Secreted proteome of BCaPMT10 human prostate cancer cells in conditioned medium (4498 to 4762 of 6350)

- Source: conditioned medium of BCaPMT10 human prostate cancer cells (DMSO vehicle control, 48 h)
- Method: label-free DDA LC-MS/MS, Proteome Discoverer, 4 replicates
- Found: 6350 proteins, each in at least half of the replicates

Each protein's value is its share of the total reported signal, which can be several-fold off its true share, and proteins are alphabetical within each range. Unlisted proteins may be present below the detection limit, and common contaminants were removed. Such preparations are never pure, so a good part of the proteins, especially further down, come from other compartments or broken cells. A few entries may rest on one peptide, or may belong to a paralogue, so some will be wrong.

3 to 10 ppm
Symbol	Protein name	Usual location
AAMP	Angio-associated migratory cell protein	cell membrane and cytoplasm
ABRAXAS1	BRCA1-A complex subunit Abraxas 1	nucleus
ACOT7L	Putative cytosolic acyl coenzyme A thioester hydrolase-like	cytoplasm
ACSM2A	Acyl-coenzyme A synthetase ACSM2A, mitochondrial	mitochondrion
ACY1	Aminoacylase-1	cytoplasm
AGMAT	Guanidino acid hydrolase, mitochondrial	mitochondrion
AGO4	Protein argonaute-4	cytoplasm and p-body
AKAP8	A-kinase anchor protein 8	nucleus and nucleolus
AKR7L	Aflatoxin B1 aldehyde reductase member 4	
ALX4	Homeobox protein aristaless-like 4	nucleus
APC2	Adenomatous polyposis coli protein 2	cytoplasm and cytoskeleton
APOBEC3B	DNA dC->dU-editing enzyme APOBEC-3B	nucleus
ARHGAP10	Rho GTPase-activating protein 10	cytoplasm and perinuclear region
ARL2BP	ADP-ribosylation factor-like protein 2-binding protein	cytoplasm and mitochondrion
ARVCF	Splicing regulator ARVCF	cell junction and adherens junction
ATAD5	ATPase family AAA domain-containing protein 5	nucleus
ATP7A	Copper-transporting ATPase 1	Golgi and cell membrane
ATRIP	ATR-interacting protein	nucleus
BEND3	BEN domain-containing protein 3	nucleus and nucleolus
BLOC1S6	Biogenesis of lysosome-related organelles complex 1 subunit 6	cytoplasm and membrane
BMP7	Bone morphogenetic protein 7	secreted
BTBD1	BTB/POZ domain-containing protein 1	cytoplasm
CAMKV	CaM kinase-like vesicle-associated protein	cell membrane and cytoplasmic vesicle membrane
CARTPT	Cocaine- and amphetamine-regulated transcript protein	secreted
CBLIF	Cobalamin binding intrinsic factor	secreted
CCDC150	Coiled-coil domain-containing protein 150	
CCDC25	Coiled-coil domain-containing protein 25	cell membrane and endomembrane system
CCDC66	Coiled-coil domain-containing protein 66	cytoplasm and cytoskeleton
CCDC80	Coiled-coil domain-containing protein 80	secreted and extracellular space
CCER2	Coiled-coil domain-containing glutamate-rich protein 2	secreted
CD3G	T-cell surface glycoprotein CD3 gamma chain	cell membrane
CDA	Cytidine deaminase	
CDC42SE1	CDC42 small effector protein 1	cytoplasm and cytoskeleton
CDIPT	CDP-diacylglycerol--inositol 3-phosphatidyltransferase	endoplasmic reticulum and cell membrane
CEP350	Centrosome-associated protein 350	cytoplasm and cytoskeleton
CEP44	Centrosomal protein of 44 kDa	cytoplasm and cytoskeleton
CEPT1	Choline/ethanolaminephosphotransferase 1	endoplasmic reticulum and nucleus
CHMP4C	Charged multivesicular body protein 4c	cytoplasm and cytosol
CLDN1	Claudin-1	cell junction and tight junction
CLPP	ATP-dependent Clp protease proteolytic subunit, mitochondrial	mitochondrion
CLVS1	Clavesin-1	Golgi and cytoplasmic vesicle
CMC1	COX assembly mitochondrial protein homolog	mitochondrion
CNNM2	Metal transporter CNNM2	cell membrane
CNOT2	CCR4-NOT transcription complex subunit 2	cytoplasm and nucleus
COPS5	COP9 signalosome complex subunit 5	cytoplasm and cytosol
COQ5	2-methoxy-6-polyprenyl-1,4-benzoquinol methylase, mitochondrial	mitochondrion
CRELD1	Protein disulfide isomerase CRELD1	membrane
CUL2	Cullin-2	nucleus
CYB5A	Cytochrome b5	endoplasmic reticulum and microsome membrane
DAAM2	Disheveled-associated activator of morphogenesis 2	
DDX19B	ATP-dependent RNA helicase DDX19B	cytoplasm and nucleus
DDX56	Probable ATP-dependent RNA helicase DDX56	nucleus and nucleolus
DDX60L	Probable ATP-dependent RNA helicase DDX60-like	
DGAT1	Diacylglycerol O-acyltransferase 1	endoplasmic reticulum
DGKG	Diacylglycerol kinase gamma	membrane and cytoplasm
DHRS4	Dehydrogenase/reductase SDR family member 4	peroxisome and nucleus
DHX35	Probable ATP-dependent RNA helicase DHX35	
DMD	Dystrophin	cell membrane and sarcolemma
DNAJB4	DnaJ homolog subfamily B member 4	cytoplasm and cell membrane
DNAJB9	DnaJ homolog subfamily B member 9	endoplasmic reticulum
EAF1	ELL-associated factor 1	nucleus and cajal body
EIF2B1	Translation initiation factor eIF2B subunit alpha	cytoplasm and cytosol
EIF2B3	Translation initiation factor eIF2B subunit gamma	cytoplasm and cytosol
ELOVL1	Very long chain fatty acid elongase 1	endoplasmic reticulum
ELP3	Elongator complex protein 3	cytoplasm and nucleus
EPG5	Ectopic P granules protein 5 homolog	cytoplasm and perinuclear region
ERBB3	Receptor tyrosine-protein kinase erbB-3	cell membrane and secreted
ESCO1	N-acetyltransferase ESCO1	nucleus and chromosome
ESRP2	Epithelial splicing regulatory protein 2	nucleus
FAM135B	Protein FAM135B	
FAM234A	Protein FAM234A	membrane
FAM83H	Protein FAM83H	cytoplasm and cytoskeleton
FAT4	Protocadherin Fat 4	membrane
FER1L4	Fer-1-like protein 4	
FKBP9P1	Putative FK506-binding protein 9-like protein	
FLT3	Receptor-type tyrosine-protein kinase FLT3	membrane and endoplasmic reticulum
FMNL1	Formin-like protein 1	cytoplasm and cell membrane
FNTA	Protein farnesyltransferase/geranylgeranyltransferase type-1 subunit alpha	
FURIN	Furin	Golgi and cell membrane
GABRA2	Gamma-aminobutyric acid receptor subunit alpha-2	postsynaptic cell membrane and cell membrane
GATAD2A	Transcriptional repressor p66-alpha	nucleus and chromosome
GINS4	DNA replication complex GINS protein SLD5	nucleus and chromosome
GOPC	Golgi-associated PDZ and coiled-coil motif-containing protein	cytoplasm and Golgi
GPR108	Protein GPR108	Golgi
GRIP1	Glutamate receptor-interacting protein 1	cytoplasmic vesicle and perikaryon
GXYLT1	Glucoside xylosyltransferase 1	membrane
GZMM	Granzyme M	secreted and cytoplasmic granule
HECTD3	E3 ubiquitin-protein ligase HECTD3	cytoplasm and perinuclear region
HIF1A	Hypoxia-inducible factor 1-alpha	cytoplasm and nucleus
HIVEP2	Transcription factor HIVEP2	nucleus
HMGCL	Hydroxymethylglutaryl-CoA lyase, mitochondrial	mitochondrion and peroxisome
HPCA	Neuron-specific calcium-binding protein hippocalcin	cytoplasm and cytosol
HTRA2	Serine protease HTRA2, mitochondrial	mitochondrion and endoplasmic reticulum
IGF2BP1	Insulin-like growth factor 2 mRNA-binding protein 1	nucleus and cytoplasm
IKBKG	NF-kappa-B essential modulator	cytoplasm and nucleus
ITGA2B	Integrin alpha-IIb	membrane
KCNH1	Voltage-gated delayed rectifier potassium channel KCNH1	cell membrane and nucleus
KDELR1	ER lumen protein-retaining receptor 1	Golgi and cytoplasmic vesicle
KMT2D	Histone-lysine N-methyltransferase 2D	nucleus
KNOP1	Lysine-rich nucleolar protein 1	nucleus and nucleolus
LDLRAP1	Low density lipoprotein receptor adapter protein 1	cytoplasm
LGALS12	Galectin-12	nucleus
LGALSL	Galectin-related protein	
LIMCH1	LIM and calponin homology domains-containing protein 1	cytoplasm and cytoskeleton
LRGUK	Leucine-rich repeat and guanylate kinase domain-containing protein	cytoplasmic vesicle and secretory vesicle
LRSAM1	E3 ubiquitin-protein ligase LRSAM1	cytoplasm
LSM1	U6 snRNA-associated Sm-like protein LSm1	cytoplasm and p-body
LUC7L	Putative RNA-binding protein Luc7-like 1	
LYN	Tyrosine-protein kinase Lyn	cell membrane and nucleus
MAP1LC3A	Microtubule-associated protein 1 light chain 3 alpha	cytoplasmic vesicle and autophagosome membrane
MAP7D1	MAP7 domain-containing protein 1	cytoplasm and cytoskeleton
MDFIC	MyoD family inhibitor domain-containing protein	nucleus and nucleolus
MED12	Mediator of RNA polymerase II transcription subunit 12	nucleus
MEFV	Pyrin	cytoplasm and cytoskeleton
MOAP1	Modulator of apoptosis 1	cytoplasm and cytosol
MOB3A	MOB kinase activator 3A	
MOB4	MOB-like protein phocein	cytoplasm and perinuclear region
MPEG1	Macrophage-expressed gene 1 protein	cytoplasmic vesicle membrane and cytoplasmic vesicle
MPST	3-mercaptopyruvate sulfurtransferase	cytoplasm and mitochondrion
MRM3	rRNA methyltransferase 3, mitochondrial	mitochondrion
MROH2B	Maestro heat-like repeat-containing protein family member 2B	cytoplasm and cytoplasmic vesicle
MRPL32	Large ribosomal subunit protein bL32m	mitochondrion
MRPL57	Large ribosomal subunit protein mL63	mitochondrion
MSI1	RNA-binding protein Musashi homolog 1	cytoplasm and nucleus
MTTP	Microsomal triglyceride transfer protein large subunit	endoplasmic reticulum and Golgi
MYO1A	Unconventional myosin-Ia	
MYO9A	Unconventional myosin-IXa	membrane and cytoplasm
NAPSA	Napsin-A	secreted
NCALD	Neurocalcin-delta	
NDUFS6	NADH dehydrogenase [ubiquinone] iron-sulfur protein 6, mitochondrial	mitochondrion
NEK9	Serine/threonine-protein kinase Nek9	cytoplasm and nucleus
NELFE	Negative elongation factor E	nucleus and chromosome
NMI	N-myc-interactor	cytoplasm and nucleus
NOM1	Nucleolar MIF4G domain-containing protein 1	nucleus and nucleolus
NOP53	Ribosome biogenesis protein NOP53	nucleus and nucleolus
NPC1L1	NPC1-like intracellular cholesterol transporter 1	apical cell membrane and cell membrane
NUDT4	Diphosphoinositol polyphosphate phosphohydrolase 2	cytoplasm
NUP214	Nuclear pore complex protein Nup214	nucleus and nuclear pore complex
NUSAP1	Nucleolar and spindle-associated protein 1	cytoplasm and nucleus
OCRL	Inositol polyphosphate 5-phosphatase OCRL	cytoplasmic vesicle and phagosome membrane
OGFR	Opioid growth factor receptor	cytoplasm and nucleus
ONECUT1	Hepatocyte nuclear factor 6	nucleus
OSTC	Oligosaccharyltransferase complex subunit OSTC	endoplasmic reticulum and membrane
P3H4	Endoplasmic reticulum protein SC65	endoplasmic reticulum
PAM16	Mitochondrial import inner membrane translocase subunit TIM16	mitochondrion
PATJ	InaD-like protein	cell junction and tight junction
PAXX	Protein PAXX	nucleus and chromosome
PBK	Lymphokine-activated killer T-cell-originated protein kinase	
PCK1	Phosphoenolpyruvate carboxykinase, cytosolic [GTP]	cytoplasm and cytosol
PDCD2L	Programmed cell death protein 2-like	
PDGFB	Platelet-derived growth factor subunit B	secreted
PDXDC2P	Putative pyridoxal-dependent decarboxylase domain-containing protein 2	
PEF1	Peflin	cytoplasm and endoplasmic reticulum
PEX19	Peroxisomal biogenesis factor 19	cytoplasm and peroxisome
PHAX	Phosphorylated adapter RNA export protein	nucleus and nucleoplasm
PHIP	PH-interacting protein	nucleus
PKN3	Serine/threonine-protein kinase N3	nucleus and cytoplasm
PKP1	Plakophilin-1	cell junction and desmosome
PLA2G4F	Cytosolic phospholipase A2 zeta	cytoplasm and cytosol
PLEKHF2	Pleckstrin homology domain-containing family F member 2	early endosome membrane and endoplasmic reticulum
PNMA8A	Paraneoplastic antigen-like protein 8A	
POLE	DNA polymerase epsilon catalytic subunit A	nucleus
POLE3	DNA polymerase epsilon subunit 3	nucleus
POLR1D	DNA-directed RNA polymerases I and III subunit RPAC2	nucleus and nucleolus
POLR3A	DNA-directed RNA polymerase III subunit RPC1	nucleus and cytoplasm
POP1	Ribonucleases P/MRP protein subunit POP1	nucleus and nucleolus
PPIE	Peptidyl-prolyl cis-trans isomerase E	nucleus
PRMT8	Protein arginine N-methyltransferase 8	cell membrane
PRPS2	Ribose-phosphate pyrophosphokinase 2	
PSMG1	Proteasome assembly chaperone 1	cytoplasm and endoplasmic reticulum
PTPRQ	Phosphatidylinositol phosphatase PTPRQ	cell projection and stereocilium
PTPRS	Receptor-type tyrosine-protein phosphatase S	cell membrane and cell projection
RBM17	Splicing factor 45	nucleus
RBM6	RNA-binding protein 6	nucleus
RCC1L	RCC1-like G exchanging factor-like protein	mitochondrion
RICTOR	Rapamycin-insensitive companion of mTOR	cell membrane and endoplasmic reticulum
RNF17	RING finger protein 17	cytoplasm and nucleus
RRP7BP	Putative ribosomal RNA-processing protein 7 homolog B	
RUFY2	RUN and FYVE domain-containing protein 2	nucleus
SBF1	Myotubularin-related protein 5	cytoplasm and perinuclear region
SCAMP4	Secretory carrier-associated membrane protein 4	membrane
SCD	Stearoyl-CoA desaturase	endoplasmic reticulum
SCFD2	Sec1 family domain-containing protein 2	
SDHC	Succinate dehydrogenase cytochrome b560 subunit, mitochondrial	mitochondrion
SEMA5A	Semaphorin-5A	membrane
SFT2D2	Vesicle transport protein SFT2B	membrane
SKP2	S-phase kinase-associated protein 2	cytoplasm and nucleus
SLC1A1	Excitatory amino acid transporter 3	cell membrane and apical cell membrane
SLC25A10	Mitochondrial dicarboxylate carrier	mitochondrion
SLC6A11	Sodium- and chloride-dependent GABA transporter 3	cell membrane
SLC9A5	Sodium/hydrogen exchanger 5	cell membrane and recycling endosome membrane
SLC9B2	Sodium/hydrogen exchanger 9B2	cell membrane and mitochondrion
SMYD2	N-lysine methyltransferase SMYD2	cytoplasm and cytosol
SPATS1	Spermatogenesis-associated serine-rich protein 1	
SPATS2L	SPATS2-like protein	cytoplasm and nucleus
SPPL2A	Signal peptide peptidase-like 2A	late endosome membrane and lysosome
SRPK3	SRSF protein kinase 3	nucleus and cytoplasm
SRSF12	Serine/arginine-rich splicing factor 12	nucleus
STAB2	Stabilin-2	cell membrane and cytoplasm
STRBP	Spermatid perinuclear RNA-binding protein	cytoplasm
TIA1	Cytotoxic granule associated RNA binding protein TIA1	nucleus and cytoplasm
TIMM17B	Mitochondrial import inner membrane translocase subunit Tim17-B	mitochondrion
TLL1	Tolloid-like protein 1	secreted
TMC5	Transmembrane channel-like protein 5	membrane
TMEM192	Transmembrane protein 192	lysosome and late endosome
TMEM209	Transmembrane protein 209	membrane and nucleus
TMEM245	Transmembrane protein 245	membrane
TMEM30B	Cell cycle control protein 50B	cell membrane
TMEM35B	Transmembrane protein 35B	membrane
TMEM9	Proton-transporting V-type ATPase complex assembly regulator TMEM9	lysosome and late endosome membrane
TMOD1	Tropomodulin-1	cytoplasm and cytoskeleton
TMPRSS11B	Transmembrane protease serine 11B	cell membrane
TOR1A	Torsin-1A	endoplasmic reticulum and nucleus
TRIM21	E3 ubiquitin-protein ligase TRIM21	cytoplasm and cytoplasmic vesicle
TRIP13	Pachytene checkpoint protein 2 homolog	
TRMT1	tRNA (guanine(26)-N(2))-dimethyltransferase	mitochondrion and nucleus
TRMT61A	tRNA (adenine(58)-N(1))-methyltransferase catalytic subunit TRMT61A	nucleus
TRRAP	Transformation/transcription domain-associated protein	nucleus
TSPY26P	Putative testis-specific Y-encoded-like protein 3	
TTC28	Tetratricopeptide repeat protein 28	cytoplasm and cytoskeleton
TUBGCP3	Gamma-tubulin complex component 3	cytoplasm and cytoskeleton
UBL4A	Ubiquitin-like protein 4A	cytoplasm and cytosol
UBQLN4	Ubiquilin-4	nucleus and cytoplasm
UHRF2	E3 ubiquitin-protein ligase UHRF2	nucleus and chromosome
USP16	Ubiquitin carboxyl-terminal hydrolase 16	nucleus and cytoplasm
USP35	Ubiquitin carboxyl-terminal hydrolase 35	cytoplasm and mitochondrion
WBP4	WW domain-binding protein 4	nucleus
WNK1	Serine/threonine-protein kinase WNK1	cytoplasm and nucleus
YARS2	Tyrosine--tRNA ligase, mitochondrial	mitochondrion
YEATS2	YEATS domain-containing protein 2	nucleus
YIPF4	Protein YIPF4	Golgi
ZGPAT	Zinc finger CCCH-type with G patch domain-containing protein	nucleus
ZGRF1	5'-3' DNA helicase ZGRF1	nucleus
ZNF223	Zinc finger protein 223	nucleus
ZNF250	Zinc finger protein 250	nucleus
ZNF3	Zinc finger protein 3	nucleus
ZNF518B	Zinc finger protein 518B	nucleus
ZNF718	Zinc finger protein 718	nucleus
ZNG1E	Zinc-regulated GTPase metalloprotein activator 1E	nucleus
ZYG11B	Protein zyg-11 homolog B	cytoplasm

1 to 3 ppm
Gene	Name	Usual location
AKAP9	A-kinase anchor protein 9	Golgi and cytoplasm
CPEB1	Cytoplasmic polyadenylation element-binding protein 1	cytoplasm and nucleus
DDX11L8	Putative ATP-dependent DNA helicase DDX11-like protein 8	nucleus and nucleolus
DUSP12	Dual specificity protein phosphatase 12	nucleus and cytoplasm
EGFLAM	Pikachurin	secreted and extracellular space
FAM20B	Glycosaminoglycan xylosylkinase	Golgi
FSCN2	Fascin-2	cytoplasm and cytoskeleton
JADE3	Protein Jade-3	
LRP4	Low-density lipoprotein receptor-related protein 4	cell membrane
LY96	Lymphocyte antigen 96	secreted and extracellular space
METTL8	tRNA N(3)-cytidine methyltransferase METTL8, mitochondrial	mitochondrion
MMEL1	Membrane metallo-endopeptidase-like 1	membrane and secreted
MRPL21	Large ribosomal subunit protein bL21m	mitochondrion
NCS1	Neuronal calcium sensor 1	Golgi and postsynaptic density
NDUFAF4	NADH dehydrogenase [ubiquinone] 1 alpha subcomplex assembly factor 4	mitochondrion and membrane
NUP160	Nuclear pore complex protein Nup160	nucleus and nuclear pore complex
NUP43	Nucleoporin Nup43	chromosome and centromere
P3H1	Prolyl 3-hydroxylase 1	endoplasmic reticulum and secreted
PCSK5	Proprotein convertase subtilisin/kexin type 5	secreted and endomembrane system
PIGT	GPI-anchor transamidase component PIGT	endoplasmic reticulum
PRKAR2B	cAMP-dependent protein kinase type II-beta regulatory subunit	cytoplasm and cell membrane
SRGAP1	SLIT-ROBO Rho GTPase-activating protein 1	
TRDN	Triadin	cell membrane and sarcoplasmic reticulum membrane
ZNF114	Zinc finger protein 114	nucleus
ZNF622	Cytoplasmic 60S subunit biogenesis factor ZNF622	cytoplasm and nucleus